== Mus musculus Slc38a4 Sodium-coupled neutral amino acid transporter 4 ==

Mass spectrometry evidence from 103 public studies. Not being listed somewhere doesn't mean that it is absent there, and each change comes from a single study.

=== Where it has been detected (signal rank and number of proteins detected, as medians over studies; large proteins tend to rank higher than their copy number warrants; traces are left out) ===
- CGR8 cells | no. 1400 of 6000 (1 study)
- hepatoma cells | no. 2400 of 8600 (1 study)
- embryonic fibroblasts | no. 2300 of 6400 (7 studies, 1600 to 5300)
- liver | no. 2200 of 5400 (53 studies, middle half 1900 to 2700)
- quadriceps muscle | no. 2000 of 4000 (1 study)
- cardiac outflow tract | no. 2500 of 6200 (1 study)
- hepatocytes | no. 2700 of 6600 (3 studies, 1600 to 3100)
- primary hepatocytes | no. 2300 of 4900 (2 studies, 1900 to 2700)
- gastruloids | no. 2400 of 5000 (1 study)
- embryonic stem cells | no. 2700 of 5300 (16 studies, middle half 2300 to 3100)
- NIH-3T3 cells | no. 3100 of 6800 (2 studies, 2300 to 3900)
- MIN6 cells | no. 3700 of 8300 (1 study)
- pancreatic islets | no. 3900 of 8400 (3 studies, 2800 to 5400)
- skeletal muscle | no. 3800 of 7500 (2 studies, 3600 to 4100)
- LLC cells | no. 3700 of 5500 (1 study)
- somites | no. 5200 of 7500 (1 study)

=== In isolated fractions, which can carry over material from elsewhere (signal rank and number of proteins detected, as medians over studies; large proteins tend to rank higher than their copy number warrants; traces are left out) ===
- embryonic stem cells, cell surface | no. 140 of 1000 (1 study)

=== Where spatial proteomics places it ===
- plasma membrane | liver, E14TG2a cells

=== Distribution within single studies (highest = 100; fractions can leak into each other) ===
- liver 100, brain 10, kidney 3
- liver 100, brain 12, kidney 9
- heart 100, liver 59

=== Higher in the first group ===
- CYLD-deficient vs wild-type, day 4 of reprogramming [mouse embryonic fibroblasts and early iPSC colonies during reprogramming with Yamanaka factors]: 1.6x (n=3)
- day 3 vs day 0 of reprogramming, CYLD-deficient [mouse embryonic fibroblasts and early iPSC colonies during reprogramming with Yamanaka factors]: 1.5x (n=3)
- 24 h of epiblast-like cell induction vs untreated [mouse embryonic stem cells (E14TG2a) differentiated towards epiblast-like cells]: 2x (n=4)
- serum/LIF steady state vs 2iL ground state [mouse E14Tg2a embryonic stem cells]: quantified only in SL steady state (n=3)
- epiblast-like stem cells (72 h) vs 2iL ground state [mouse E14Tg2a embryonic stem cells]: quantified only in EpiLSC (n=3)
- 2iL to serum/LIF for 1 day vs 2iL [mouse E14Tg2a embryonic stem cells]: quantified only in SL day 1 (n=3)
- 2iL to serum/LIF for 3 days vs 2iL [mouse E14Tg2a embryonic stem cells]: quantified only in SL day 3 (n=3)
- 2iL to serum/LIF for 7 days vs 2iL [mouse E14Tg2a embryonic stem cells]: quantified only in SL day 7 (n=3)
- Lsd1 knockout vs wild type [mouse CCE embryonic stem cells]: 1.4x (n=4)
- epiblast-like cells (48 h differentiation) vs naive embryonic stem cells, both wild type [epiblast-like cells differentiated for 48 h from mouse J1 embryonic stem cells vs naive mouse J1 embryonic stem cells cultured in 2i/LIF]: 4.7x (n=3)
- NPLC0393 vs no NPLC0393, both with CCl4 [liver of male C57BL/6 mice]: 1.5x (n=3)
- 4 weeks vs 1 week of age [liver of C57BL/6J mice]: 2x (n=10)
- p62 T352A knock-in vs p62 wild type, both with hepatocyte Atg7 knockout [cytoplasmic fraction of livers from 3-month-old C57BL/6 mice]: 4.9x
- long-acting glucagon analogue vs vehicle, chow diet [liver of mice]: quantified only in chow LA-GCG (n=4)
- 24 h 2D culture of primary hepatocytes vs whole liver [primary hepatocytes isolated from liver of adult male C57BL/6NTac mice and 2D-cultured vs liver of adult male C57BL/6NTac mice]: 3.4x (n=8)

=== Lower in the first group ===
- 1.5 mM IMT (48 h) vs untreated control [mouse embryonic fibroblasts]: 1.9x (n=4)
- wild-type LSD1 rescue vs Lsd1 knockout [mouse CCE embryonic stem cells]: 1.5x (n=4)
- 48 h vs 0 h [mouse embryonic stem cell-derived gastruloids]: 1.7x (n=3)
- 72 h vs 0 h [mouse embryonic stem cell-derived gastruloids]: 8.7x (n=3)
- 96 h vs 0 h [mouse embryonic stem cell-derived gastruloids]: 4x (n=3)
- 120 h vs 0 h [mouse embryonic stem cell-derived gastruloids]: 5.4x (n=3)
- DEN-induced tumor vs saline-treated liver [mitochondria isolated from liver of adult C3H/HeJ mice]: 3.1x (n=8)
- DEN-induced tumor vs nontumor tissue of DEN-treated mice [mitochondria isolated from liver of adult C3H/HeJ mice]: 2.2x (n=9)
- hepatocyte-specific HyD-LIR-Venus expression (Alb-Cre) vs HyD-LIR flox/flox control without Cre [livers of 5-week-old HyD-LIR flox/flox mice]: 3.7x
- HPRT1 DsiRNA lipid nanoparticles vs no lipid nanoparticles, wild type [liver of mice]: 2.1x (n=3)
- high-fat diet vs normal chow diet [liver of adult male C57BL/6J mice]: 2.2x (n=2)
- hepatocyte Tsc1 knockout vs wild type [livers of adult female mice after 24 h fasting]: 1.3x (n=4)
- hepatocyte Tsc1 knockout with RagA GTP vs wild type [livers of adult female mice after 24 h fasting]: 1.4x (n=4)
- advanced NASH (fibrotic) vs normal [liver of mice]: 2x (n=8)
- hepatocyte-specific Atg7 knockout vs control [cytoplasmic fraction of livers from 3-month-old C57BL/6 mice]: 3.6x
- hepatocyte Atg7 knockout with p62 S351A vs control [cytoplasmic fraction of livers from 3-month-old C57BL/6 mice]: 2.3x
- high-fat diet vs normal chow diet [liver of mice]: 2.2x (n=8)

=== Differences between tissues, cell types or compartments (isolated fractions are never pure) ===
- kidney vs liver, ZT4 [Mus musculus nuclear extract]: 2.2x lower (n=3)
- lobule layer 8 vs lobule layer 1 [hepatocytes sorted by CD73 and E-cadherin from mouse liver]: 4.3x higher (n=5)
- liver vs brain [Mus musculus]: 9.8x higher (n=2)
- liver vs brain [Mus musculus]: 8.4x higher (n=2)
- lung vs liver, ZT10 [Mus musculus nuclear extract]: 11x lower (n=3)

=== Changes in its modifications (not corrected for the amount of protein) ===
- S40 phosphorylation (Q8R1S9): human ULK1 re-expression vs vector control, both starved in HBSS [ULK1/ULK2 double knockout mouse embryonic fibroblasts]: 4.4x higher (n=5)
- S49 phosphorylation (Q8R1S9): dexamethasone vs untreated, both insulin-stimulated [mouse 3T3-L1 adipocytes differentiated in culture]: 2.3x lower (n=4)
- S49 phosphorylation (Q8R1S9): TNF vs untreated, both insulin-stimulated [mouse 3T3-L1 adipocytes differentiated in culture]: 3x higher (n=4)
- S49 phosphorylation (Q8R1S9): dexamethasone vs untreated, both unstimulated [mouse 3T3-L1 adipocytes differentiated in culture]: 2.9x lower (n=4)
- S49 phosphorylation (Q8R1S9): HBSS starvation (1 h) vs fed DMEM, in ULK1-re-expressing cells [ULK1/ULK2 double knockout mouse embryonic fibroblasts]: 1.6x lower (n=5)
- S49 phosphorylation (Q8R1S9): human ULK1 re-expression vs vector control, both starved in HBSS [ULK1/ULK2 double knockout mouse embryonic fibroblasts]: 4x higher (n=5)